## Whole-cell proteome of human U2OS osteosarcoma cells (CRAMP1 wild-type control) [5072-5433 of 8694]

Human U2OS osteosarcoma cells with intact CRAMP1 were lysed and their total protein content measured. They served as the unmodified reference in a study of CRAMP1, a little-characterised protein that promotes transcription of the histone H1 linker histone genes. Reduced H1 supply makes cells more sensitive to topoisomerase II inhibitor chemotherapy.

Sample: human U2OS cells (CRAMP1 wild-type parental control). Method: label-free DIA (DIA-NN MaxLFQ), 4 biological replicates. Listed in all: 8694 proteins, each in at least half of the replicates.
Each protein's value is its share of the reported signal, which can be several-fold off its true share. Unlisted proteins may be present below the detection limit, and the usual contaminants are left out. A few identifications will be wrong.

gene	share (ppm)	detected in
MTMR9	15	4/4
OSCP1	15	4/4
CBLB	15	4/4
TARBP2	15	4/4
ZDHHC3	15	4/4
GM2A	15	4/4
SUDS3	15	4/4
RFPL4A/RFPL4AL1	15	4/4
SGSH	15	4/4
EME1	15	4/4
HPS6	15	4/4
ESRRA	15	4/4
NSRP1	15	4/4
MRM2	15	4/4
AP5Z1	15	4/4
RNF25	15	4/4
TRIP4	15	4/4
ANKRD50	15	4/4
LIMCH1	15	4/4
PLEKHO2	15	4/4
NCK2	15	4/4
NOP9	15	4/4
HCCS	15	4/4
ASRGL1	15	4/4
DCP2	15	4/4
ECM1	15	4/4
TMEM9	15	4/4
FAM83G	15	4/4
KLHL22	15	4/4
RBCK1	15	4/4
FBXO9	15	4/4
VWA5A	15	4/4
ZNF516	15	4/4
GPATCH8	15	4/4
LAMB3	15	4/4
DMXL2	15	4/4
PPP1R35	15	4/4
RAD9A	15	4/4
CBX6	15	4/4
GPAT4	15	4/4
LEO1	15	4/4
NDST1	15	4/4
RTKN	15	4/4
AKT3	15	4/4
MDC1	15	4/4
ATE1	15	4/4
ETV3	15	4/4
SESTD1	15	4/4
SMG1	15	4/4
UBE2J1	15	4/4
CMC1	15	4/4
TLCD4	15	4/4
GTF2H1	15	4/4
CLIP2	15	4/4
AP5B1	15	4/4
TTC39C	15	4/4
SPG21	15	4/4
HJURP	15	4/4
MTMR1	15	4/4
CEP250	15	4/4
KRAS	15	4/4
PALM2AKAP2	15	4/4
HAUS1	15	4/4
SLC37A4	15	4/4
SMARCAL1	15	4/4
YEATS4	15	4/4
FBRS	15	4/4
CLCN7	15	4/4
SLC7A6	15	4/4
FAM171A2	15	4/4
RAB6B	15	4/4
CYLD	15	4/4
TK2	15	4/4
SMUG1	15	4/4
PTPRE	15	4/4
COMMD9	15	4/4
RMI2	15	4/4
TEFM	15	4/4
KAT7	15	4/4
SUGP2	15	4/4
YPEL5	15	4/4
GPAM	15	4/4
TUBB2A	15	4/4
CDAN1	15	4/4
PXDN	15	4/4
OGG1	15	4/4
GK	15	4/4
GOLPH3L	15	4/4
CLCN3	15	4/4
NCAPH2	15	4/4
PHF8	15	4/4
CLYBL	15	4/4
VANGL2	15	4/4
LYN	15	4/4
HNRNPA3	15	4/4
MARK3	15	4/4
SHPRH	15	4/4
ANAPC5	15	4/4
GADD45GIP1	15	4/4
SGTB	15	4/4
SNCA	15	4/4
AHDC1	14	4/4
RALB	14	4/4
TM9SF1	14	4/4
TMEM87B	14	4/4
RAB12	14	4/4
ADGRL2	14	4/4
KIRREL1	14	4/4
KATNB1	14	4/4
SPPL2B	14	4/4
CDK5RAP1	14	4/4
MTUS1	14	4/4
KANSL3	14	4/4
BTG3	14	4/4
CHAF1B	14	4/4
SCFD2	14	4/4
TMED8	14	4/4
DICER1	14	4/4
ABHD17B	14	4/4
ENDOV	14	4/4
DOP1B	14	4/4
MACROH2A1	14	4/4
BLTP1	14	4/4
UBR2	14	4/4
TAF6L	14	4/4
TCEAL5/TCEAL3	14	4/4
RTL6	14	4/4
POP7	14	4/4
MYD88	14	4/4
MIGA2	14	4/4
CUL7	14	4/4
GTF2H4	14	4/4
ZFYVE16	14	4/4
FAM210B	14	4/4
FAM98C	14	4/4
KIAA0513	14	4/4
DENND5B	14	4/4
FBN2	14	4/4
ENC1	14	4/4
ZHX2	14	4/4
TOP3A	14	4/4
GNA12	14	4/4
DYNC2H1	14	4/4
ATXN1	14	4/4
MRTFA	14	4/4
C2orf76	14	4/4
PHETA1	14	4/4
SCAP	14	4/4
WWP2	14	4/4
ARID3A	14	4/4
DNTTIP1	14	4/4
DHTKD1	14	4/4
FAM169A	14	4/4
COA1	14	4/4
KBTBD4	14	4/4
LIG4	14	4/4
SLC15A4	14	4/4
HERPUD2	14	4/4
DIAPH3	14	4/4
AKAP13	14	4/4
BOLA3	14	4/4
DPCD	14	4/4
ATAT1	14	4/4
TOP3B	14	4/4
KDM4A	14	4/4
ARMCX1	14	4/4
MED19	14	4/4
LATS1	14	4/4
TOR3A	14	4/4
EBI3	14	4/4
UBE2L6	14	4/4
ATP13A1	14	4/4
NPRL3	14	4/4
GOLGA7	14	4/4
ROR1	14	4/4
FNDC3B	14	4/4
JAGN1	14	4/4
FER	14	4/4
PAN2	14	4/4
CCDC85C	14	4/4
MYCBP2	14	4/4
DENND4B	14	4/4
FKBPL	14	4/4
ASAP3	14	4/4
DDX59	14	4/4
USP40	14	4/4
AURKB	14	4/4
SLC37A3	14	4/4
ACD	14	4/4
MED22	14	4/4
DTNA	14	4/4
USP1	14	4/4
TRAPPC8	14	4/4
FAM171A1	14	4/4
GPALPP1	14	4/4
MAD2L1BP	14	4/4
CCNL1	14	4/4
VMA12	14	4/4
WNK3	14	4/4
FCF1	14	4/4
VPS37A	14	4/4
TAF2	14	4/4
B3GLCT	14	4/4
GTF2H2/GTF2H2C	14	4/4
TIMM9	14	4/4
PLA2G6	14	4/4
OSBPL7	14	4/4
TMEM237	14	4/4
ACBD5	14	4/4
TOP1MT	14	4/4
TRIT1	14	4/4
MOCOS	14	4/4
DGUOK	14	4/4
NTAN1	14	4/4
BTN2A1	14	4/4
RHBDF1	14	4/4
SIX4	14	4/4
EGFR	14	4/4
NRBP2	14	4/4
UGT8	14	4/4
WRAP73	14	4/4
PCIF1	14	4/4
NFATC3	14	4/4
PIKFYVE	14	4/4
MICU2	14	4/4
RNF41	14	4/4
RBBP6	14	4/4
NTHL1	14	4/4
SPOUT1	14	4/4
DMAP1	14	4/4
SEC22A	14	4/4
VIRMA	14	4/4
RABL3	14	4/4
SOCS6	14	4/4
ETFDH	14	4/4
EHBP1	14	4/4
DNAJC15	14	4/4
SQOR	14	4/4
SLC39A11	14	4/4
ENTPD6	14	4/4
MRFAP1	14	4/4
MAN1A2	14	4/4
GPX7	14	4/4
MORF4L2	14	4/4
S100A6	14	4/4
KDM1B	14	4/4
PALM	14	4/4
GOLM2	14	4/4
RBM6	14	4/4
ATP11A	14	4/4
COG3	14	4/4
PTPRA	14	4/4
CIB1	14	3/4
CAMSAP1	14	4/4
MOSPD2	14	4/4
SELENOH	14	4/4
ALKBH7	14	4/4
TRAPPC2/TRAPPC2B	14	4/4
ARFRP1	14	4/4
POLRMT	14	4/4
CEP85	14	4/4
SETD6	14	3/4
ARMC9	14	4/4
ARHGAP26	13	4/4
MELTF	13	4/4
ELMOD2	13	4/4
FZD6	13	4/4
C6orf89	13	4/4
LYST	13	4/4
RBMX2	13	4/4
CPPED1	13	4/4
PBRM1	13	4/4
PTDSS2	13	4/4
HAUS8	13	4/4
TCF7L2	13	4/4
LIAS	13	4/4
FRRS1	13	4/4
WDR75	13	4/4
SLC38A2	13	4/4
TNS2	13	4/4
GFPT2	13	4/4
PXK	13	4/4
RIMKLB	13	4/4
MYO5A	13	4/4
EXTL2	13	4/4
MSMO1	13	4/4
TRUB2	13	4/4
TXNL4A	13	4/4
MFGE8	13	4/4
SLC39A10	13	4/4
SLC12A9	13	4/4
NIFK	13	4/4
ETS1	13	4/4
SPATS2	13	4/4
SMARCA1	13	4/4
SPHK1	13	4/4
SLC35E1	13	4/4
ZNF148	13	4/4
NSD2	13	4/4
ARVCF	13	4/4
BUB1	13	4/4
HIRIP3	13	4/4
DYM	13	4/4
SMPD1	13	4/4
FANCG	13	4/4
ENGASE	13	4/4
MED8	13	4/4
NME4	13	4/4
RABGEF1	13	4/4
LGALS8	13	4/4
CCDC90B	13	4/4
TJAP1	13	4/4
OSBPL3	13	4/4
ZDHHC18	13	4/4
NSA2	13	4/4
STBD1	13	4/4
GSE1	13	4/4
TMEM101	13	4/4
NOL7	13	4/4
SLC9A6	13	4/4
RAB39B	13	4/4
POLR3H	13	4/4
PHF10	13	4/4
EAF1	13	4/4
CRYBB1	13	4/4
PPAN	13	4/4
ZDHHC17	13	4/4
TGFBRAP1	13	4/4
NFYB	13	4/4
FCSK	13	4/4
TMCO4	13	4/4
NAGLU	13	4/4
OGDHL	13	4/4
AGAP2	13	4/4
URB1	13	4/4
RGP1	13	4/4
PDE5A	13	4/4
DPYD	13	4/4
COQ8A	13	4/4
WWTR1	13	4/4
ZNF787	13	4/4
KHNYN	13	4/4
DHRS13	13	4/4
ITFG1	13	4/4
PMF1	13	4/4
NCOA7	13	4/4
PLXNA3	13	4/4
CES3	13	4/4
LDB1	13	4/4
LYRM2	13	4/4
COL5A1	13	4/4
RARS2	13	4/4
OFD1	13	4/4
DNAH10	13	4/4
CDC37L1	13	4/4
ATAD3B	13	4/4
ALG13	13	4/4
STRBP	13	4/4
S100A9	13	4/4
MAPK7	13	4/4
GATAD1	13	4/4
ZBTB21	13	4/4